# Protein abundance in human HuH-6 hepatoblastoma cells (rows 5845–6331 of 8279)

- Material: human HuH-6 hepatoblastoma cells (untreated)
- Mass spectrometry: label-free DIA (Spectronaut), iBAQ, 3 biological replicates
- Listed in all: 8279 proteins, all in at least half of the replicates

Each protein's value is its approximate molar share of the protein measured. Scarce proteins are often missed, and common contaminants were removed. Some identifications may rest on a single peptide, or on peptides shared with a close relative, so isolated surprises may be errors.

gene,protein id,share (ppm),seen in
ACAP2,Q15057,2.8,3/3
ALKBH2,Q6NS38,2.8,3/3
CTU1,Q7Z7A3,2.8,3/3
ZNF143,P52747,2.8,3/3
EXOC6,Q8TAG9,2.8,3/3
ADAM9,Q13443,2.8,3/3
KIF18B,Q86Y91,2.7,3/3
ICOSLG,O75144,2.7,3/3
CIZ1,Q9ULV3,2.7,3/3
RILP,Q96NA2,2.7,3/3
GGACT,Q9BVM4,2.7,3/3
TRPC4AP,Q8TEL6,2.7,3/3
TWNK,Q96RR1,2.7,3/3
EPN2,O95208,2.7,3/3
CCDC174,Q6PII3,2.7,3/3
TGS1,Q96RS0,2.7,3/3
EP300,Q09472,2.7,3/3
UVRAG,Q9P2Y5,2.7,3/3
PHLDB1,Q86UU1,2.7,3/3
TTC17,Q96AE7,2.7,3/3
TOX3,O15405,2.7,3/3
LIG4,P49917,2.7,3/3
ITM2B,Q9Y287,2.7,3/3
PDLIM3,Q53GG5,2.7,3/3
SLC1A3,P43003,2.7,3/3
FBLN2,P98095,2.7,3/3
TRRAP,Q9Y4A5,2.7,3/3
CHCHD7,Q9BUK0,2.7,3/3
C7orf25,Q9BPX7,2.7,3/3
RUFY2,Q8WXA3,2.7,3/3
NFATC2,Q13469,2.7,3/3
POP5,Q969H6,2.7,3/3
PAFAH2,Q99487,2.7,3/3
SIRT3,Q9NTG7,2.7,3/3
KIF3A,Q9Y496,2.7,3/3
PLEKHO2,Q8TD55,2.7,3/3
SLC9A1,P19634,2.7,3/3
PIP4K2B,P78356,2.7,3/3
LTN1,O94822,2.7,3/3
SP100,P23497,2.7,3/3
RNF31,Q96EP0,2.7,3/3
VPS37B,Q9H9H4,2.7,3/3
SEMA4G,Q9NTN9,2.7,3/3
EDRF1,Q3B7T1,2.7,3/3
MTSS2,Q765P7,2.7,3/3
CFAP36,Q96G28,2.7,3/3
SYNRG,Q9UMZ2,2.7,3/3
ATP6V0A2,Q9Y487,2.7,3/3
MTMR12,Q9C0I1,2.7,3/3
NISCH,Q9Y2I1,2.7,3/3
SMARCAL1,Q9NZC9,2.7,3/3
DFFB,O76075,2.6,3/3
COL5A1,P20908,2.6,3/3
ALKBH7,Q9BT30,2.6,3/3
HVCN1,Q96D96,2.6,3/3
SERINC1,Q9NRX5,2.6,3/3
ALPP,P05187,2.6,3/3
ANKRD49,Q8WVL7,2.6,3/3
ATRX,P46100,2.6,3/3
WRAP73,Q9P2S5,2.6,3/3
METTL15,A6NJ78,2.6,3/3
CHST13,Q8NET6,2.6,3/3
SERPINA5,P05154,2.6,3/3
CDC42EP3,Q9UKI2,2.6,3/3
EXOC6B,Q9Y2D4,2.6,3/3
CARD10,Q9BWT7,2.6,3/3
MT-CO3,P00414,2.6,3/3
ETFDH,Q16134,2.6,3/3
TUT4,Q5TAX3,2.6,3/3
PGK2,P07205,2.6,3/3
PTPRE,P23469,2.6,3/3
ZNF439,Q8NDP4,2.6,3/3
CYFIP2,Q96F07,2.6,3/3
HSPA1L,P34931,2.6,3/3
CASP2,P42575,2.6,3/3
PUSL1,Q8N0Z8,2.6,3/3
CCNL2,Q96S94,2.6,3/3
FBXO21,O94952,2.6,3/3
FTL,P02792,2.6,3/3
MON1B,Q7L1V2,2.6,3/3
ATAD2,Q6PL18,2.6,3/3
GYG2,O15488,2.6,3/3
SULF2,Q8IWU5,2.6,3/3
CDC45,O75419,2.6,3/3
RIPOR2,Q9Y4F9,2.6,3/3
WDR45,Q9Y484,2.6,3/3
PCK1,P35558,2.6,3/3
IGSF1,Q8N6C5,2.6,3/3
TYW3,Q6IPR3,2.6,3/3
NUMBL,Q9Y6R0,2.6,3/3
CYP24A1,Q07973,2.6,3/3
SLC23A2,Q9UGH3,2.6,3/3
ERRFI1,Q9UJM3,2.5,3/3
SAMD1,Q6SPF0,2.5,3/3
TAF3,Q5VWG9,2.5,3/3
CXXC5,Q7LFL8,2.5,3/3
TOPBP1,Q92547,2.5,3/3
AP3S2,P59780,2.5,3/3
GATAD1,Q8WUU5,2.5,3/3
ELFN1,P0C7U0,2.5,3/3
EPHA5,P54756,2.5,3/3
PPP2R2D,Q66LE6,2.5,3/3
TTL,Q8NG68,2.5,3/3
FBXO11,Q86XK2,2.5,3/3
CEBPE,Q15744,2.5,3/3
STK32C,Q86UX6,2.5,3/3
TBC1D7,Q9P0N9,2.5,3/3
FDX2,Q6P4F2,2.5,3/3
FRRS1,Q6ZNA5,2.5,3/3
APOL2,Q9BQE5,2.5,3/3
CHCHD4,Q8N4Q1,2.5,3/3
UIMC1,Q96RL1,2.5,3/3
SECISBP2L,Q93073,2.5,3/3
AMDHD1,Q96NU7,2.5,3/3
ACTR8,Q9H981,2.5,3/3
DLC1,Q96QB1,2.5,3/3
TULP3,O75386,2.5,3/3
EPM2AIP1,Q7L775,2.5,3/3
UBE2J1,Q9Y385,2.5,3/3
RPAP2,Q8IXW5,2.5,3/3
ELP6,Q0PNE2,2.5,3/3
NCOR2,Q9Y618,2.5,3/3
INSL6,Q9Y581,2.5,3/3
DPCD,Q9BVM2,2.5,3/3
MTFR1,Q15390,2.5,3/3
FASTKD1,Q53R41,2.5,3/3
RNF7,Q9UBF6,2.5,3/3
MED25,Q71SY5,2.5,3/3
FMNL2,Q96PY5,2.5,3/3
PROX1,Q92786,2.5,3/3
HMGXB4,Q9UGU5,2.5,3/3
TGFBR1,P36897,2.5,3/3
SCPEP1,Q9HB40,2.5,3/3
ALKBH6,Q3KRA9,2.5,3/3
C5orf24,Q7Z6I8,2.5,3/3
CHST14,Q8NCH0,2.5,3/3
PAXIP1,Q6ZW49,2.5,3/3
SFT2D2,O95562,2.4,3/3
VWA1,Q6PCB0,2.4,3/3
TMEM237,Q96Q45,2.4,3/3
CHURC1,Q8WUH1,2.4,3/3
DTL,Q9NZJ0,2.4,3/3
MAPK7,Q13164,2.4,3/3
SERPINA3,P01011,2.4,2/3
TLK2,Q86UE8,2.4,3/3
FHIT,P49789,2.4,3/3
SPEN,Q96T58,2.4,3/3
SETD1A,O15047,2.4,3/3
ITPKC,Q96DU7,2.4,3/3
ZNF330,Q9Y3S2,2.4,3/3
PRKACB,P22694,2.4,3/3
EXD2,Q9NVH0,2.4,3/3
PASD1,Q8IV76,2.4,2/3
EFR3A,Q14156,2.4,3/3
SNX11,Q9Y5W9,2.4,3/3
SDHD,O14521,2.4,3/3
GON7,Q9BXV9,2.4,3/3
ZNF668,Q96K58,2.4,3/3
DPAGT1,Q9H3H5,2.4,3/3
SEC14L1,Q92503,2.4,3/3
SH3RF1,Q7Z6J0,2.4,3/3
EDEM3,Q9BZQ6,2.4,3/3
MTCL1,Q9Y4B5,2.4,3/3
JUN,P05412,2.4,3/3
SOS1,Q07889,2.4,3/3
RMC1,Q96DM3,2.4,3/3
ZNF503,Q96F45,2.4,3/3
SNCG,O76070,2.4,3/3
TIMM8B,Q9Y5J9,2.4,3/3
EML3,Q32P44,2.4,3/3
TXNL4A,P83876,2.4,3/3
CSNK1G1,Q9HCP0,2.4,3/3
ALKBH3,Q96Q83,2.4,3/3
IGFBP4,P22692,2.4,2/3
PEX7,O00628,2.4,3/3
ZFYVE19,Q96K21,2.4,3/3
FADS6,Q8N9I5,2.4,3/3
THADA,Q6YHU6,2.4,3/3
TMEM63A,O94886,2.4,3/3
LAMB3,Q13751,2.4,3/3
ERCC5,P28715,2.4,3/3
ENTR1,Q96C92,2.4,3/3
USH1C,Q9Y6N9,2.4,3/3
BMI1,P35226,2.4,3/3
TANGO2,Q6ICL3,2.4,3/3
ARL14EP,Q8N8R7,2.4,3/3
TRIM3,O75382,2.4,3/3
CDAN1,Q8IWY9,2.4,3/3
NAA38,Q9BRA0,2.4,3/3
TRO,Q12816,2.3,3/3
SHKBP1,Q8TBC3,2.3,3/3
MAPT,P10636,2.3,3/3
AKTIP,Q9H8T0,2.3,3/3
NCOA3,Q9Y6Q9,2.3,3/3
ZFHX3,Q15911,2.3,3/3
OSTM1,Q86WC4,2.3,3/3
AP3B2,Q13367,2.3,3/3
SYTL1,Q8IYJ3,2.3,3/3
RASSF3,Q86WH2,2.3,2/3
PLPP6,Q8IY26,2.3,3/3
DENND2B,P78524,2.3,3/3
PRELID1,Q9Y255,2.3,3/3
ZNF813,Q6ZN06,2.3,3/3
DTWD2,Q8NBA8,2.3,3/3
TUBGCP4,Q9UGJ1,2.3,3/3
SBNO2,Q9Y2G9,2.3,3/3
DNAJB14,Q8TBM8,2.3,3/3
TRIM2,Q9C040,2.3,3/3
CENPS,Q8N2Z9,2.3,3/3
HAUS3,Q68CZ6,2.3,3/3
ENG,P17813,2.3,3/3
GLCCI1,Q86VQ1,2.3,3/3
BCAP29,Q9UHQ4,2.3,3/3
KIDINS220,Q9ULH0,2.3,3/3
RSBN1,Q5VWQ0,2.3,3/3
RNF220,Q5VTB9,2.3,3/3
CDC25C,P30307,2.3,3/3
C4BPA,P04003,2.3,3/3
SLC39A11,Q8N1S5,2.3,3/3
SMC6,Q96SB8,2.3,3/3
STXBP4,Q6ZWJ1,2.3,3/3
PPBP,P02775,2.3,3/3
PITPNM1,O00562,2.3,3/3
BAP1,Q92560,2.3,3/3
CYBC1,Q9BQA9,2.3,3/3
OXR1,Q8N573,2.3,3/3
TENM3,Q9P273,2.3,3/3
CAMK2B,Q13554,2.3,3/3
MIDEAS,Q6PJG2,2.3,3/3
CERS4,Q9HA82,2.3,3/3
NTAN1,Q96AB6,2.3,3/3
GRAMD4,Q6IC98,2.3,3/3
COQ4,Q9Y3A0,2.3,3/3
UGCG,Q16739,2.3,3/3
BPTF,Q12830,2.3,3/3
NHS,Q6T4R5,2.3,3/3
NTAQ1,Q96HA8,2.3,3/3
AGO3,Q9H9G7,2.3,3/3
RNF170,Q96K19,2.2,3/3
KLHL7,Q8IXQ5,2.2,3/3
LYSMD1,Q96S90,2.2,3/3
MEF2D,Q14814,2.2,3/3
ABCA6,Q8N139,2.2,3/3
RINT1,Q6NUQ1,2.2,3/3
KCTD21,Q4G0X4,2.2,3/3
TAF2,Q6P1X5,2.2,3/3
ORC1,Q13415,2.2,3/3
WIPI1,Q5MNZ9,2.2,3/3
MPV17L2,Q567V2,2.2,3/3
SEPHS2,Q99611,2.2,3/3
ARB2A,Q8WUF8,2.2,3/3
TMEM179B,Q7Z7N9,2.2,3/3
REEP1,Q9H902,2.2,3/3
SLC35D2,Q76EJ3,2.2,3/3
IFIT1,P09914,2.2,3/3
PTEN,P60484,2.2,3/3
PXK,Q7Z7A4,2.2,3/3
ARID1B,Q8NFD5,2.2,3/3
STK10,O94804,2.2,3/3
TUT1,Q9H6E5,2.2,3/3
KIFC3,Q9BVG8,2.2,3/3
SAMD4B,Q5PRF9,2.2,3/3
SASS6,Q6UVJ0,2.2,3/3
ZNFX1,Q9P2E3,2.2,3/3
RBL1,P28749,2.2,3/3
NRCAM,Q92823,2.2,3/3
F10,P00742,2.2,3/3
TTC28,Q96AY4,2.2,3/3
SORL1,Q92673,2.2,3/3
UBE2E2,Q96LR5,2.2,3/3
PI4K2B,Q8TCG2,2.2,3/3
TDRD3,Q9H7E2,2.2,3/3
EIF4ENIF1,Q9NRA8,2.2,3/3
USP34,Q70CQ2,2.2,3/3
SLC39A10,Q9ULF5,2.2,3/3
BCKDHB,P21953,2.2,3/3
PPP1R3D,O95685,2.2,3/3
CEP55,Q53EZ4,2.2,3/3
PIGG,Q5H8A4,2.2,3/3
OTUD7B,Q6GQQ9,2.2,3/3
KLK6,Q92876,2.1,3/3
SCNM1,Q9BWG6,2.1,3/3
NR2F1,P10589,2.1,3/3
AP5Z1,O43299,2.1,3/3
FEZ2,Q9UHY8,2.1,3/3
BCL2L12,Q9HB09,2.1,3/3
HSBP1,O75506,2.1,2/3
MINK1,Q8N4C8,2.1,3/3
CDKN2AIPNL,Q96HQ2,2.1,3/3
FAM210A,Q96ND0,2.1,3/3
LRRC41,Q15345,2.1,3/3
TBC1D24,Q9ULP9,2.1,3/3
EEF1AKMT2,Q5JPI9,2.1,3/3
PHACTR2,O75167,2.1,3/3
L3HYPDH,Q96EM0,2.1,3/3
TEFM,Q96QE5,2.1,3/3
APLF,Q8IW19,2.1,3/3
DHX32,Q7L7V1,2.1,3/3
GRIA3,P42263,2.1,3/3
VCAN,P13611,2.1,3/3
PHRF1,Q9P1Y6,2.1,3/3
CD55,P08174,2.1,3/3
PMS2,P54278,2.1,3/3
AGTPBP1,Q9UPW5,2.1,3/3
YPEL5,P62699,2.1,3/3
MEF2B,Q02080,2.1,3/3
NOS1AP,O75052,2.1,3/3
PRKAR2B,P31323,2.1,3/3
FARS2,O95363,2.1,3/3
PLSCR1,O15162,2.1,3/3
FKBP7,Q9Y680,2.1,3/3
TRIT1,Q9H3H1,2.1,3/3
CALCOCO1,Q9P1Z2,2.1,3/3
MBD2,Q9UBB5,2.1,3/3
TYK2,P29597,2.1,3/3
USP40,Q9NVE5,2.1,3/3
CTDNEP1,O95476,2.1,3/3
TAB2,Q9NYJ8,2.1,3/3
BHMT,Q93088,2.1,3/3
TDG,Q13569,2.1,3/3
DYSF,O75923,2.1,3/3
CYB5R4,Q7L1T6,2.1,3/3
TCF7L2,Q9NQB0,2.1,3/3
SH3D19,Q5HYK7,2.1,3/3
SUSD2,Q9UGT4,2.1,3/3
CDK17,Q00537,2.1,3/3
INPP5K,Q9BT40,2.1,3/3
SLC49A4,Q96SL1,2.1,3/3
C11orf52,Q96A22,2.1,3/3
IL16,Q14005,2.1,3/3
STYX,Q8WUJ0,2.1,3/3
MZT2A,Q6P582,2.1,3/3
SLC12A9,Q9BXP2,2.1,3/3
FOSL2,P15408,2.1,3/3
MANBAL,Q9NQG1,2.1,3/3
TTF2,Q9UNY4,2.1,3/3
SECISBP2,Q96T21,2.1,3/3
PRKD2,Q9BZL6,2.1,3/3
TLE5,Q08117,2.1,3/3
MARK3,P27448,2.1,3/3
SLCO2B1,O94956,2.1,3/3
RAB27B,O00194,2.1,3/3
AGPAT4,Q9NRZ5,2.1,3/3
SYT1,P21579,2.1,3/3
SRGAP1,Q7Z6B7,2.1,3/3
FGFR1,P11362,2.1,3/3
ARRDC1,Q8N5I2,2.1,3/3
AKAP12,Q02952,2,3/3
FGFR3,P22607,2,3/3
COPRS,Q9NQ92,2,3/3
NHSL1,Q5SYE7,2,3/3
TMEM131,Q92545,2,3/3
BORCS7,Q96B45,2,3/3
FYCO1,Q9BQS8,2,3/3
KCTD1,Q719H9,2,3/3
FAM120B,Q96EK7,2,3/3
C2orf69,Q8N8R5,2,3/3
RASA2,Q15283,2,3/3
LYPD1,Q8N2G4,2,3/3
IRF6,O14896,2,3/3
KLHL22,Q53GT1,2,3/3
NFKBIB,Q15653,2,3/3
MOCOS,Q96EN8,2,3/3
RREB1,Q92766,2,3/3
USF1,P22415,2,3/3
PDZD8,Q8NEN9,2,3/3
CHKB,Q9Y259,2,3/3
PNPLA2,Q96AD5,2,3/3
CDK16,Q00536,2,3/3
RNF14,Q9UBS8,2,3/3
ABHD5,Q8WTS1,2,3/3
SLC19A1,P41440,2,3/3
MTM1,Q13496,2,3/3
MIB2,Q96AX9,2,3/3
GPRC5A,Q8NFJ5,2,3/3
EXTL2,Q9UBQ6,2,3/3
ERAP2,Q6P179,2,3/3
TEDC1,Q86SX3,2,3/3
VARS2,Q5ST30,2,3/3
TFAP4,Q01664,2,3/3
SLC6A6,P31641,2,3/3
LIPT2,A6NK58,2,3/3
MT-ND2,P03891,2,3/3
BOD1L1,Q8NFC6,2,3/3
PRR11,Q96HE9,2,3/3
CCNL1,Q9UK58,2,3/3
ZFYVE27,Q5T4F4,2,3/3
FOXJ3,Q9UPW0,2,3/3
GRK6,P43250,2,3/3
MPDZ,O75970,2,3/3
KCTD15,Q96SI1,2,3/3
KDM5C,P41229,2,3/3
PHETA1,Q8N4B1,2,3/3
MTHFR,P42898,2,3/3
MED10,Q9BTT4,2,3/3
VEZT,Q9HBM0,2,3/3
EPHA1,P21709,2,3/3
GID4,Q8IVV7,2,3/3
GPS2,Q13227,2,3/3
POTEKP,Q9BYX7,2,3/3
PCSK5,Q92824,2,3/3
IFT122,Q9HBG6,2,3/3
CDKN1A,P38936,2,3/3
TRAF6,Q9Y4K3,2,3/3
SETMAR,Q53H47,2,3/3
PHLDB3,Q6NSJ2,1.9,3/3
ELL2,O00472,1.9,2/3
RABEP2,Q9H5N1,1.9,3/3
ASB3,Q9Y575,1.9,3/3
STAP2,Q9UGK3,1.9,3/3
DGKK,Q5KSL6,1.9,3/3
HPS3,Q969F9,1.9,3/3
MTFMT,Q96DP5,1.9,3/3
BEND3,Q5T5X7,1.9,3/3
SELENOM,Q8WWX9,1.9,3/3
KIAA0930,Q6ICG6,1.9,3/3
TNIP1,Q15025,1.9,3/3
QSOX1,O00391,1.9,3/3
ZNF687,Q8N1G0,1.9,3/3
ARLN,Q8WVX3,1.9,2/3
CDC37L1,Q7L3B6,1.9,3/3
ARMH3,Q5T2E6,1.9,3/3
FLYWCH1,Q4VC44,1.9,3/3
AEBP2,Q6ZN18,1.9,3/3
ZNF592,Q92610,1.9,3/3
KLHDC2,Q9Y2U9,1.9,3/3
SYNE3,Q6ZMZ3,1.9,3/3
EFCAB14,O75071,1.9,3/3
ESPL1,Q14674,1.9,3/3
BAK1,Q16611,1.9,3/3
MYO5C,Q9NQX4,1.9,3/3
WDR37,Q9Y2I8,1.9,3/3
IRAK4,Q9NWZ3,1.9,3/3
NCOA4,Q13772,1.9,3/3
BRD1,O95696,1.9,3/3
ARID4A,P29374,1.9,3/3
CDCA2,Q69YH5,1.9,3/3
AP4M1,O00189,1.9,3/3
BRMS1L,Q5PSV4,1.9,3/3
PDE4DIP,Q5VU43,1.9,3/3
APBB1,O00213,1.9,3/3
KATNB1,Q9BVA0,1.9,3/3
LPCAT4,Q643R3,1.9,3/3
GOLT1A,Q6ZVE7,1.9,3/3
SLC38A1,Q9H2H9,1.9,3/3
LETMD1,Q6P1Q0,1.9,3/3
EAPP,Q56P03,1.9,3/3
AGGF1,Q8N302,1.9,3/3
RASAL2,Q9UJF2,1.9,3/3
RMI1,Q9H9A7,1.9,3/3
PDE5A,O76074,1.9,3/3
CADPS2,Q86UW7,1.9,3/3
MAGEA3,P43357,1.9,3/3
ZDHHC12,Q96GR4,1.9,3/3
SRSF12,Q8WXF0,1.9,3/3
CACTIN,Q8WUQ7,1.9,3/3
RILPL1,Q5EBL4,1.9,3/3
KIF14,Q15058,1.9,3/3
TSSK4,Q6SA08,1.9,3/3
ZCRB1,Q8TBF4,1.9,3/3
FBXO9,Q9UK97,1.9,3/3
RHBDF1,Q96CC6,1.9,3/3
TAF5L,O75529,1.9,3/3
IGSF8,Q969P0,1.8,3/3
WDR83,Q9BRX9,1.8,3/3
NUDT22,Q9BRQ3,1.8,3/3
TNFRSF12A,Q9NP84,1.8,2/3
MATN3,O15232,1.8,3/3
ABHD3,Q8WU67,1.8,3/3
CMC4,P56277,1.8,3/3
COL1A2,P08123,1.8,3/3
NAT9,Q9BTE0,1.8,3/3
PANX1,Q96RD7,1.8,3/3
DONSON,Q9NYP3,1.8,3/3
MLKL,Q8NB16,1.8,3/3
FRS2,Q8WU20,1.8,3/3
CLDN3,O15551,1.8,3/3
SULT1A2,P50226,1.8,3/3
FKRP,Q9H9S5,1.8,3/3
HIVEP3,Q5T1R4,1.8,3/3
CMTM8,Q8IZV2,1.8,3/3
ZNG1B,Q8IUF1,1.8,3/3
TMEM9B,Q9NQ34,1.8,3/3
TRAPPC13,A5PLN9,1.8,3/3
CD99,P14209,1.8,3/3
DDHD2,O94830,1.8,3/3
FBXO28,Q9NVF7,1.8,3/3